Mitomycin C treatment for 5 h versus untreated wild-type Myxococcus xanthus: whole-cell proteome

Mitomycin C forms DNA interstrand cross-links and double-strand breaks. At sublethal doses it slows division, so Myxococcus xanthus cells become filamentous. Wild-type cells growing in suspension were exposed to 0.4 µg/ml mitomycin C for 5 h, about one doubling time, and compared with untreated cultures. In the SOS response, RecA bound to damaged DNA triggers self-cleavage of the LexA repressor, which releases repression of DNA repair genes.

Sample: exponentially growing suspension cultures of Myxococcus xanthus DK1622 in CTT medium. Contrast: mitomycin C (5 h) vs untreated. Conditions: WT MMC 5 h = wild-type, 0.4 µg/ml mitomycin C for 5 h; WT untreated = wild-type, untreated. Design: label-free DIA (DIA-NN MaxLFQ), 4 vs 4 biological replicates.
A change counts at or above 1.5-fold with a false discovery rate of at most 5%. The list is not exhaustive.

Of 4576 proteins compared, 125 were higher and 108 lower in “WT MMC 5 h” than in “WT untreated”.

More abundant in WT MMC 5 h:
  CENP-V/GFA domain-containing protein (MXAN_6262) | 160x
  Glyoxalase family protein (MXAN_0386) | 88x
  Uncharacterized protein (MXAN_0268) | 57x
  Hydrolase, alpha/beta fold family (MXAN_4991) | 29x
  DNA repair protein RecN (recN) | 19x
  Kinetoplast-associated protein (MXAN_2297) | 14x
  ABC transporter substrate-binding protein (MXAN_6985) | 14x
  Phosphoesterase (MXAN_3580) | 12x
  Putative lipoprotein (MXAN_0793) | 12x
  Fatty acid desaturase (MXAN_3463) | 12x
  Putative lipoprotein (MXAN_4844) | 11x
  Oxidoreductase, short chain dehydrogenase/reductase family (MXAN_3461) | 11x
  Uncharacterized protein (MXAN_7375) | 10x
  Polyketide synthase type I (MXAN_3462) | 9x
  Putative lipoprotein (MXAN_1231) | 8.8x
  Uncharacterized protein (MXAN_1651) | 7.8x
  DNA-binding protein (MXAN_0633) | 7.1x
  Putative restriction endonuclease domain-containing protein (MXAN_7505) | 6.8x
  Kelch domain protein (MXAN_7222) | 6.7x
  Protein RecA (recA) | 6x
  Putative 2',3'-cyclic-nucleotide 2'-phosphodiesterase (MXAN_6266) | 5.3x
  Peptidase, M10A/M12A subfamilies (MXAN_0805) | 4.5x
  FAD-binding domain-containing protein (MXAN_0689) | 4.4x
  Putative restriction endonuclease domain-containing protein (MXAN_3708) | 4x
  Uncharacterized protein (MXAN_1898) | 3.7x
  Nuclease SbcCD, D subunit (sbcD) | 3.3x
  Acetyltransferase, GNAT family (MXAN_6984) | 3.2x
  tRNA nuclease CdiA C-terminal domain-containing protein (MXAN_1899) | 3.1x
  Radical SAM domain protein (MXAN_3928) | 3.1x
  Uncharacterized protein (MXAN_0875) | 3.1x
  Putative lipoprotein (MXAN_2200) | 3.1x
  Glyoxalase family protein (MXAN_0496) | 3x
  DUF2381 family protein (MXAN_7268) | 3x
  Uncharacterized protein (MXAN_1360) | 2.9x
  Putative ATP_dependent helicase Lhr (MXAN_0997) | 2.9x
  Nuclease SbcCD, C subunit (sbcC) | 2.9x
  Putative acyl carrier protein (MXAN_6392) | 2.9x
  YtxH domain-containing protein (MXAN_3758) | 2.9x
  Uncharacterized protein (MXAN_3166) | 2.8x
  Polyketide synthase type I (MXAN_4077) | 2.7x
  Putative glycosyltransferase (MXAN_3263) | 2.7x
  ParB-like N-terminal domain-containing protein (MXAN_2517) | 2.6x
  Primosomal protein N' (priA) | 2.6x
  Uncharacterized protein (MXAN_1359) | 2.6x
  SprT-like domain-containing protein (MXAN_2597) | 2.6x
  Uncharacterized protein (MXAN_0330) | 2.6x
  Phasin family protein (MXAN_3079) | 2.5x
  Putative peptidase, S8 (Subtilisin) family (MXAN_1967) | 2.5x
  DNA polymerase IV (dinB) | 2.5x
  Putative lipoprotein (MXAN_2903) | 2.4x
  Putative lipoprotein (MXAN_4323) | 2.3x
  ATP-grasp domain-containing protein (MXAN_2849) | 2.3x
  3'-phosphate/5'-hydroxy nucleic acid ligase (MXAN_1238) | 2.2x
  P/Homo B domain-containing protein (MXAN_2851) | 2.2x
  Uncharacterized protein (MXAN_4489) | 2.1x
  Uncharacterized protein (MXAN_5033) | 2.1x
  Uncharacterized protein (MXAN_2413) | 2.1x
  Hydrolase, alpha/beta fold family (MXAN_0201) | 2.1x
  Trypsin domain protein (MXAN_0587) | 2.1x
  Tetratricopeptide repeat protein (MXAN_3373) | 2.1x
  Alpha/beta hydrolase domain protein (MXAN_2201) | 2x
  Lipoprotein (MXAN_3175) | 2x
  SPFH domain/band 7 family domain protein (MXAN_0423) | 2x
  Deacetylase (MXAN_3187) | 2x
  Putative lipoprotein (MXAN_4523) | 2x
  Uncharacterized protein (MXAN_4893) | 2x
  Non-ribosomal peptide synthetase (MXAN_4078) | 1.9x
  Lipoprotein (MXAN_6180) | 1.9x
  Uncharacterized protein TP-0789 domain-containing protein (MXAN_6404) | 1.9x
  Matrix-associated zinc metalloprotease FibA (fibA) | 1.9x
  Conserved domain protein (MXAN_2531) | 1.8x
  DNA topoisomerase (ATP-hydrolyzing) (MXAN_2485) | 1.8x
  Putative lipoprotein (MXAN_3728) | 1.8x
  TIGR02265 family protein (MXAN_4577) | 1.8x
  Polyketide synthase (MXAN_3936) | 1.8x
  Putative lipoprotein (MXAN_6652) | 1.8x
  DNA polymerase (MXAN_1620) | 1.8x
  Ribosome hibernation promoting factor (MXAN_4815) | 1.8x
  Oxidoreductase, short chain dehydrogenase/reductase family (MXAN_2554) | 1.8x
  Single-stranded DNA-binding protein (ssb) | 1.8x
  Putative lipoprotein (MXAN_2183) | 1.7x
  Outer membrane beta-barrel domain-containing protein (MXAN_3371) | 1.7x
  ABC3 transporter permease C-terminal domain-containing protein (MXAN_2428) | 1.7x
  CRISPR-associated helicase Cas3 (cas3) | 1.7x
  Uncharacterized protein (MXAN_4397) | 1.7x
  Peptidase, S8 (Subtilisin) family (MXAN_5970) | 1.7x
  ABC transporter, permease protein (MXAN_2429) | 1.7x
  Transcription elongation factor GreB (greB) | 1.7x
  Type II DNA topoisomerase, B subunit (MXAN_2483) | 1.6x
  LysM domain protein (MXAN_5478) | 1.6x
  ABC transporter, ATP-binding protein (MXAN_2430) | 1.6x
  PQQ enzyme repeat domain protein (MXAN_3729) | 1.6x
  Endonuclease III (nth) | 1.6x
  Conserved domain protein (MXAN_5509) | 1.6x
  SCP domain-containing protein (MXAN_5965) | 1.6x
  Conserved domain protein (MXAN_3832) | 1.6x
  Probable cation:acetate symporter ActP (MXAN_5858) | 1.6x
  Transcriptional regulator, TetR family (MXAN_6653) | 1.6x
  Putative lipoprotein (MXAN_3271) | 1.6x
  Uncharacterized protein (MXAN_2406) | 1.6x
  VWFA domain-containing protein (MXAN_1374) | 1.6x
  Non-ribosomal peptide synthetase (MXAN_4079) | 1.6x
  Uncharacterized protein (MXAN_2426) | 1.6x
  SPFH/band 7 domain protein (MXAN_6542) | 1.5x
  Uncharacterized protein TP-0789 domain-containing protein (MXAN_2427) | 1.5x
  Porin (MXAN_5855) | 1.5x
  Polyketide synthase type I (MXAN_4300) | 1.5x
  Serine/threonine protein kinase (MXAN_5620) | 1.5x
  DUF4082 domain-containing protein (MXAN_3656) | 1.5x
  Uncharacterized protein (MXAN_2431) | 1.5x
  Wire protein (MXAN_0634) | 1.5x
  Glutamine synthetase (glnA) | 1.5x
  Polyketide synthase type I (MXAN_4301) | 1.5x
  DNA ligase, ATP-dependent (MXAN_0615) | 1.5x
  TP-1001-like C-terminal domain-containing protein (MXAN_5455) | 1.5x

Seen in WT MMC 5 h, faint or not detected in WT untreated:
  Uncharacterized protein (MXAN_0497) | 4/4 replicates
  Winged helix DNA-binding domain-containing protein (MXAN_6210) | 4/4 replicates
  Radical SAM domain protein (MXAN_4945) | 4/4 replicates
  Conserved domain protein (MXAN_5133) | 4/4 replicates
  SbsA Ig-like domain-containing protein (MXAN_7219) | 4/4 replicates
  Beta-ketoacyl synthase family protein (MXAN_6401) | 4/4 replicates
  PH domain-containing protein (MXAN_2620) | 4/4 replicates
  TonB domain protein (MXAN_2777) | 4/4 replicates
  DNA polymerase Y-family little finger domain-containing protein (MXAN_3990) | 4/4 replicates
  Cyclic nucleotide-binding domain protein (MXAN_3097) | 4/4 replicates

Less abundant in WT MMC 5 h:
  Uncharacterized protein (MXAN_5973) | 3.9x
  LexA repressor (lexA) | 3.6x
  ATP-dependent helicase, DEAD/DEAH box family (MXAN_4475) | 3.1x
  NAD dependent epimerase/dehydratase family protein (MXAN_1674) | 2.8x
  Putative lipoprotein (MXAN_6674) | 2.7x
  DUF559 domain-containing protein (MXAN_1593) | 2.6x
  Uncharacterized protein (MXAN_4033) | 2.6x
  Peptidase, M19 family (MXAN_3638) | 2.6x
  PopC secretion inhibitor (popD) | 2.5x
  Fatty acid desaturase family protein (MXAN_1742) | 2.5x
  Uncharacterized protein (MXAN_1410) | 2.5x
  Phospholipid/glycerol acyltransferase domain-containing protein (MXAN_1675) | 2.4x
  Uncharacterized protein (MXAN_6302) | 2.3x
  PilZ domain-containing protein (MXAN_0833) | 2.2x
  Heat shock protein, HSP20 family (MXAN_1092) | 2.2x
  Tyrosine recombinase XerD (xerD) | 2.2x
  Uncharacterized protein (MXAN_4101) | 2.1x
  Pectinacetylesterase (MXAN_5485) | 2.1x
  Transcriptional regulator, MerR family (MXAN_6983) | 2.1x
  MIP18 family-like domain-containing protein (MXAN_0093) | 2.1x
  LysM domain protein (MXAN_2307) | 2.1x
  FtsK/SpoIIIE family protein (MXAN_1460) | 2.1x
  Response regulator (MXAN_6296) | 2.1x
  Putative serine/threonine protein kinase (MXAN_4841) | 2x
  Uncharacterized protein (MXAN_3244) | 2x
  DAGKc domain-containing protein (MXAN_3191) | 2x
  TIGR02265 family protein (MXAN_0257) | 2x
  Peptidase C39 domain-containing protein (MXAN_0115) | 2x
  Hydroxyneurosporene dehydrogenase (MXAN_0897) | 2x
  Adventurous gliding motility protein AgmI (agmI) | 2x
  DNA-binding protein (MXAN_7369) | 2x
  Exonuclease (MXAN_5795) | 2x
  Glyoxalase family protein (MXAN_6495) | 2x
  Uncharacterized protein (MXAN_4055) | 2x
  Predicted DNA-binding protein ribbon-helix-helix domain-containing protein (MXAN_4423) | 1.9x
  GAF domain/GGDEF domain protein (MXAN_3705) | 1.9x
  DNA-directed RNA polymerase subunit omega (rpoZ) | 1.9x
  DHH family/DHHA1 domain protein (MXAN_2984) | 1.9x
  Cell-division initiation protein DivIVA (divIVA) | 1.9x
  Ser/Thr protein phosphatase family protein (MXAN_0149) | 1.9x
  STAS/SEC14 domain-containing protein (MXAN_7297) | 1.9x
  UDP-3-O-acyl-N-acetylglucosamine deacetylase (lpxC) | 1.9x
  Uncharacterized protein (MXAN_5324) | 1.9x
  Transporter, major facilitator family (MXAN_3815) | 1.9x
  UPF0313 protein MXAN_5510 (MXAN_5510) | 1.9x
  Uncharacterized protein (MXAN_4430) | 1.9x
  Uncharacterized protein (MXAN_0135) | 1.8x
  Response regulator (MXAN_0935) | 1.8x
  Histidine kinase (MXAN_4251) | 1.8x
  Radical SAM domain protein (MXAN_4600) | 1.8x
  DUF488 domain-containing protein (MXAN_1806) | 1.8x
  Uncharacterized protein (MXAN_3445) | 1.8x
  Peptidoglycan binding domain protein (MXAN_5457) | 1.8x
  Conserved domain protein (MXAN_3353) | 1.8x
  Uncharacterized protein (MXAN_6670) | 1.8x
  Antioxidant, AhpC/Tsa family (MXAN_6536) | 1.8x
  Uncharacterized protein (MXAN_4558) | 1.8x
  Glycosyl transferase, group 2 (MXAN_5740) | 1.7x
  Putative farnesyltranstransferase (MXAN_0894) | 1.7x
  Uncharacterized protein (MXAN_2433) | 1.7x
  Aspartate ammonia-lyase (MXAN_3401) | 1.7x
  DNA topoisomerase domain protein (MXAN_1532) | 1.7x
  Tetratricopeptide repeat protein (MXAN_4015) | 1.7x
  Formyltransferase (MXAN_0837) | 1.7x
  Peptide synthetase (MXAN_4405) | 1.7x
  Large ribosomal subunit protein bL33A (rpmG1) | 1.7x
  Tetratricopeptide repeat protein (MXAN_5657) | 1.7x
  Radical SAM domain protein (MXAN_4603) | 1.7x
  Bacteriocin-protection protein (MXAN_5307) | 1.7x
  SpoIID/LytB domain protein (MXAN_4695) | 1.6x
  Uncharacterized protein (MXAN_2812) | 1.6x
  FliH family protein (MXAN_2441) | 1.6x
  Transcriptional regulator, TetR family (MXAN_1677) | 1.6x
  Serine/threonine-protein kinase (MXAN_2399) | 1.6x
  FeS cluster assembly scaffold IscU (iscU) | 1.6x
  DNA alkylation repair protein (MXAN_1759) | 1.6x
  Type III secretion apparatus protein, YscI/HrpB family (MXAN_2438) | 1.6x
  Prephenate dehydrogenase/chorismate mutase (MXAN_5840) | 1.6x
  Aha1 domain protein (MXAN_0676) | 1.6x
  Response regulator (MXAN_4975) | 1.6x
  TIGR02265 family protein (MXAN_6999) | 1.6x
  TIGR04563 family protein (MXAN_4362) | 1.6x
  Oxidoreductase, GMC family (MXAN_1504) | 1.6x
  Uncharacterized protein (MXAN_4833) | 1.6x
  Conserved domain protein (MXAN_2761) | 1.6x
  Ser/Thr protein phosphatase family protein (MXAN_0888) | 1.6x
  GAF domain protein (MXAN_1164) | 1.6x
  Peptidase, S8A (Subtilisin) subfamily (MXAN_0653) | 1.6x
  Uncharacterized protein (MXAN_2887) | 1.6x
  Bacterial transcriptional activator domain-containing protein (MXAN_3497) | 1.6x
  Uncharacterized protein (MXAN_3785) | 1.6x
  Putative lipoprotein (MXAN_3000) | 1.6x
  Response regulator (MXAN_4245) | 1.6x
  Putative xanthine dehydrogenase accessory factor (MXAN_3144) | 1.6x
  SGNH/GDSL hydrolase family protein (MXAN_0133) | 1.5x
  DUF1521 domain-containing protein (MXAN_2458) | 1.5x
  DTW domain protein (MXAN_4995) | 1.5x
  Non-ribosomal peptide synthase/polyketide synthase Ta1 (MXAN_3935) | 1.5x
  DUF72 domain-containing protein (MXAN_4682) | 1.5x
  Putative polysaccharide-degrading enzyme (MXAN_6236) | 1.5x
  Carbonic anhydrase (cynT) | 1.5x
  Protein-glutamate methylesterase domain protein (MXAN_0714) | 1.5x
  Conserved domain protein (MXAN_1380) | 1.5x
  TPR domain protein (MXAN_2435) | 1.5x
  Sigma-54 dependent DNA-binding response regulator (MXAN_4252) | 1.5x
  DUF676 domain-containing protein (MXAN_6207) | 1.5x
  Histidine kinase (MXAN_7027) | 1.5x
  Radical SAM domain protein (MXAN_5172) | 1.5x

DNA repair proteins are among the increases, including RecN, RecA and the SbcD nuclease subunit. A Y-family polymerase little-finger domain protein was detected only in treated cells. LexA itself is lower, as expected if the repressor is cleaved during the SOS response while its gene is induced.